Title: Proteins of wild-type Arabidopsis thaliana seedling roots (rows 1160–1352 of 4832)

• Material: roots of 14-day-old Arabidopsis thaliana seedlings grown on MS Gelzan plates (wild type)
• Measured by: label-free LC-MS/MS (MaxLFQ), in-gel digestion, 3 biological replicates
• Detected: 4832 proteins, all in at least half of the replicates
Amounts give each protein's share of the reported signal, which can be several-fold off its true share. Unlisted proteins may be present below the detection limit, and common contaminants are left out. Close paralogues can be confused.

gene	protein_name	amount (%)
KTI5	Kunitz trypsin inhibitor 5	0.014
EIF(ISO)4E	Eukaryotic translation initiation factor isoform 4E	0.014
RABB1B	Ras-related protein RABB1b	0.014
FAH	Fumarylacetoacetase	0.014
GLCNAC1PUT1	UDP-N-acetylglucosamine diphosphorylase 1	0.014
PRA1B1	PRA1 family protein B1	0.014
PRF1	Profilin-1	0.014
RCA	Ribulose bisphosphate carboxylase/oxygenase activase, chloroplastic	0.014
UBA2C	UBP1-associated protein 2C	0.014
At2g03510	Expressed protein	0.014
ASN2	Asparagine synthetase [glutamine-hydrolyzing] 2	0.014
CSE	Caffeoylshikimate esterase	0.014
RANGAP1	RAN GTPase-activating protein 1	0.014
At4g12590	ER membrane protein complex subunit 3	0.014
CFIS2	Pre-mRNA cleavage factor Im 25 kDa subunit 2	0.014
At3g02200	Eukaryotic translation initiation factor 3 subunit M	0.014
NIFS1	Cysteine desulfurase, mitochondrial	0.014
At1g06550	3-hydroxyisobutyryl-CoA hydrolase-like protein 5	0.014
CLC-A	Chloride channel protein CLC-a	0.014
DRG1	Developmentally-regulated G-protein 1	0.014
At5g02740	Uncharacterized protein At5g02740	0.014
FLS5	Probable flavonol synthase 5	0.014
IBR3	Probable acyl-CoA dehydrogenase IBR3	0.014
At3g08943	ARM repeat superfamily protein	0.014
BPA1	Binding partner of ACD11 1	0.014
GNAT8	GCN5-related N-acetyltransferase 8	0.014
GSTU20	Glutathione S-transferase U20	0.014
TASH3	TPLATE-associated SH3 domain containing protein	0.014
VAMP722	Vesicle-associated membrane protein 722	0.014
GULLO2	L-gulonolactone oxidase 2	0.013
DRP3A	Dynamin-related protein 3A	0.013
RPL14A	Large ribosomal subunit protein eL14z	0.013
PRXIIB	Peroxiredoxin-2B	0.013
At5g39410	Probable mitochondrial saccharopine dehydrogenase-like oxidoreductase At5g39410	0.013
SEC23E	Protein transport protein SEC23 E	0.013
At5g45510	Probable disease resistance protein At5g45510	0.013
sks5	SKU5 similar 5	0.013
NUDT1	Nudix hydrolase 1	0.013
RGGC	RGG repeats nuclear RNA binding protein C	0.013
TIF3F1	Eukaryotic translation initiation factor 3 subunit F	0.013
TPS-CIN	terpene synthase-like sequence-1,8-cineole	0.013
FER1	Ferritin-1, chloroplastic	0.013
CPK9	Calcium-dependent protein kinase 9	0.013
SSU3	3-isopropylmalate dehydratase small subunit 3	0.013
CYP82F1	cytochrome P450, family 82, subfamily F, polypeptide 1	0.013
DRG3	Developmentally-regulated G-protein 3	0.013
At1g43190	Polypyrimidine tract-binding protein homolog 3	0.013
CXE5	Probable carboxylesterase 5	0.013
SLP1	stomatin-like protein 1	0.013
ALDH22A1	Aldehyde dehydrogenase 22A1	0.013
AGT2	Alanine--glyoxylate aminotransferase 2 homolog 1, mitochondrial	0.013
RGGB	RGG repeats nuclear RNA binding protein B	0.013
SAD2	Importin beta-like SAD2	0.013
XTH24	Xyloglucan endotransglucosylase/hydrolase protein 24	0.013
CYP19-3	Peptidyl-prolyl cis-trans isomerase CYP19-3	0.013
AAE5	Probable acyl-activating enzyme 5, peroxisomal	0.013
GRH1	GRR1-like protein 1	0.013
NAD-ME1	NAD-dependent malic enzyme 1, mitochondrial	0.013
At3g62310	Probable pre-mRNA-splicing factor ATP-dependent RNA helicase DEAH2	0.013
At1g16870	Small ribosomal subunit protein mS29	0.013
SPS1	Sucrose-phosphate synthase 1	0.013
PH1	Pleckstrin homology domain-containing protein 1	0.013
TRA1a		0.013
CUL1	Cullin-1	0.013
At4g21580	Enoyl reductase (ER) domain-containing protein	0.013
VHA-F	V-type proton ATPase subunit F	0.013
RPS7B	Small ribosomal subunit protein eS7y	0.013
RD19C	Probable cysteine protease RD19C	0.013
BIG3	Brefeldin A-inhibited guanine nucleotide-exchange protein 3	0.013
ABCI21	ABC transporter I family member 21	0.013
GH3.17	Indole-3-acetic acid-amido synthetase GH3.17	0.013
At1g74260	Probable phosphoribosylformylglycinamidine synthase, chloroplastic/mitochondrial	0.013
PDS5A	Sister chromatid cohesion protein PDS5 homolog A	0.013
At3g07810	Putative RNA-binding protein	0.013
GDPDL4	Glycerophosphodiester phosphodiesterase GDPDL4	0.013
DJ1E	DJ-1 protein homolog E	0.013
At3g13860	Chaperonin CPN60-like 2, mitochondrial	0.013
TMN8	Transmembrane 9 superfamily member 8	0.013
RICE1	Protein RISC-INTERACTING CLEARING 3'-5' EXORIBONUCLEASE 1	0.013
SOX	Sulfite oxidase	0.013
UGT74B1	UDP-glycosyltransferase 74B1	0.013
PPT1	Phosphoenolpyruvate/phosphate translocator 1, chloroplastic	0.013
FOLD2	Bifunctional protein FolD 2	0.013
CuAOzeta	Amine oxidase [copper-containing] zeta, peroxisomal	0.013
XI-2	Myosin-6	0.013
psbD	Photosystem II D2 protein	0.013
SMT3	24-methylenesterol C-methyltransferase 3	0.013
At3g04600	Tryptophan--tRNA ligase, cytoplasmic	0.013
MAA3	Probable helicase MAGATAMA 3	0.013
SEC24B	Protein transport protein SEC24 B	0.013
KING1	SNF1-related protein kinase regulatory subunit gamma-1	0.012
IDH2	Isocitrate dehydrogenase [NAD] regulatory subunit 2, mitochondrial	0.012
At1g08110	Lactoylglutathione lyase	0.012
At2g21160	Translocon-associated protein subunit alpha	0.012
RDL2	Probable cysteine protease RDL2	0.012
HDT3	Histone deacetylase HDT3	0.012
SSU1	3-isopropylmalate dehydratase small subunit 1	0.012
DRT102	DNA damage-repair/toleration protein DRT102	0.012
NPF8.3	Protein NRT1/ PTR FAMILY 8.3	0.012
MSR4	Peptide methionine sulfoxide reductase A4, chloroplastic	0.012
CBP20	Nuclear cap-binding protein subunit 2	0.012
CCT6B	T-complex protein 1 subunit zeta 2	0.012
MTB	N6-adenosine-methyltransferase non-catalytic subunit MTB	0.012
At1g27030	2-oxoadipate dioxygenase/decarboxylase	0.012
At3g15450	Aluminum induced protein with YGL and LRDR motifs	0.012
ASA1	Anthranilate synthase alpha subunit 1, chloroplastic	0.012
At3g02760	Histidine--tRNA ligase, cytoplasmic	0.012
PYRD	Dihydroorotate dehydrogenase (quinone), mitochondrial	0.012
PAP2	prolyl aminopeptidase 2	0.012
FPGS1	Folylpolyglutamate synthase	0.012
NPU	NO PRIMEXINE AND PLASMA MEMBRANE UNDULATION	0.012
NAP1;2	Nucleosome assembly protein 1;2	0.012
IVD	Isovaleryl-CoA dehydrogenase, mitochondrial	0.012
CYP705A30	cytochrome P450, family 705, subfamily A, polypeptide 30	0.012
At5g44720	(thale cress) hypothetical protein	0.012
ARP2	Large ribosomal subunit protein uL3y	0.012
SPDSYN1	Spermidine synthase 1	0.012
CYCLASE1	Cyclase-like protein 1	0.012
ATR1	NADPH--cytochrome P450 reductase 1	0.012
At4g08520	Coatomer subunit zeta-3	0.012
ECHIA	Probable enoyl-CoA hydratase 1, peroxisomal	0.012
TUBB8	Tubulin beta-8 chain	0.012
TWD40-1		0.012
At2g02160	Zinc finger CCCH domain-containing protein 17	0.012
OTC	Ornithine transcarbamylase, chloroplastic	0.012
PP2AB2	Serine/threonine protein phosphatase 2A 55 kDa regulatory subunit B beta isoform	0.012
CYTB5-C	Cytochrome B5 isoform C	0.012
At1g21065	Uncharacterized protein At1g21065	0.012
EMB2360	Glutathione reductase, chloroplastic	0.012
CEP2	KDEL-tailed cysteine endopeptidase CEP2	0.012
VAC14	Protein VAC14 homolog	0.012
RPL18AC	Large ribosomal subunit protein eL20x	0.012
RPL21M	Large ribosomal subunit protein bL21m	0.012
NERD1	NEW ENHANCER of ROOT DWARFISM1	0.012
FAD-OXR	Berberine bridge enzyme-like 22	0.012
IPUT1	Inositol phosphorylceramide glucuronosyltransferase 1	0.012
SSRP1	FACT complex subunit SSRP1	0.012
CPN20	20 kDa chaperonin, chloroplastic	0.012
SRK2G	Serine/threonine-protein kinase SRK2G	0.012
At3g63260	non-specific serine/threonine protein kinase	0.012
GSTU26	Glutathione S-transferase U26	0.012
IRP3	INVOLVED IN rRNA PROCESSING 3, BPA1-Like 1	0.012
CALS9	Callose synthase 9	0.012
DPE2	4-alpha-glucanotransferase DPE2	0.012
ABCC4	ABC transporter C family member 4	0.012
FACE1	CAAX prenyl protease 1 homolog	0.012
ADNT1	Mitochondrial adenine nucleotide transporter ADNT1	0.012
At2g28360	SIT4 phosphatase-associated family protein	0.012
At2g28960	Probable LRR receptor-like serine/threonine-protein kinase At2g28960	0.012
MAP65-6	65-kDa microtubule-associated protein 6	0.012
At3g48410	Alpha/beta-Hydrolases superfamily protein	0.012
GET3A	ATPase GET3A	0.012
GGAT1	Glutamate--glyoxylate aminotransferase 1	0.012
DCD	Bifunctional D-cysteine desulfhydrase/1-aminocyclopropane-1-carboxylate deaminase, mitochondrial	0.012
At5g23575	Uncharacterized protein At5g23575	0.012
SCP2	Sterol carrier protein 2	0.012
PRF2	Profilin-2	0.012
PIP2-3	Aquaporin PIP2-3	0.012
PFP-ALPHA2	Pyrophosphate--fructose 6-phosphate 1-phosphotransferase subunit alpha 2	0.012
ATO	Splicing factor SF3a60 homolog	0.012
SERGT1	Peptidyl serine alpha-galactosyltransferase	0.012
E1 ALPHA	Pyruvate dehydrogenase E1 component subunit alpha-1, mitochondrial	0.011
HIPP25	Heavy metal-associated isoprenylated plant protein 25	0.011
DIR14	Dirigent protein 14	0.011
COQ9		0.011
PAPP5	Serine/threonine-protein phosphatase 5	0.011
HPR2	Glyoxylate/hydroxypyruvate reductase A HPR2	0.011
PFK1	ATP-dependent 6-phosphofructokinase 1	0.011
CCR1	Cinnamoyl-CoA reductase 1	0.011
At1g29470	Probable methyltransferase PMT24	0.011
UBP13	Ubiquitin C-terminal hydrolase 13	0.011
At4g35850	Pentatricopeptide repeat-containing protein At4g35850, mitochondrial	0.011
UBP14	Ubiquitin carboxyl-terminal hydrolase 14	0.011
SBT1.7	Subtilisin-like protease SBT1.7	0.011
FAHD1	Oxaloacetate tautomerase FAHD1, mitochondrial	0.011
KJC1	KONJAC 1	0.011
CYTC-1	Cytochrome c-1	0.011
SDH	Sorbitol dehydrogenase	0.011
PGL3	6-phosphogluconolactonase 3, chloroplastic	0.011
COSY	COUMARIN SYNTHASE	0.011
At1g66180	Peptidase A1 domain-containing protein	0.011
P4H5	Prolyl 4-hydroxylase 5	0.011
CSI1	Protein CELLULOSE SYNTHASE INTERACTIVE 1	0.011
GAPA1	Glyceraldehyde-3-phosphate dehydrogenase GAPA1, chloroplastic	0.011
ISE4	Reptin, RVB2, RuvBL2, Tip49b	0.011
UGT71C5	UDP-glycosyltransferase 71C5	0.011
ASK10	Shaggy-related protein kinase kappa	0.011
UBA2	Ubiquitin-activating enzyme E1 2	0.011
AXR1	NEDD8-activating enzyme E1 regulatory subunit AXR1	0.011
HAG2	Histone acetyltransferase type B catalytic subunit	0.011
AKR4C8	Aldo-keto reductase family 4 member C8	0.011
EIF2B	Eukaryotic translation initiation factor 2 subunit beta	0.011
FAB2	Stearoyl-[acyl-carrier-protein] 9-desaturase 7, chloroplastic	0.011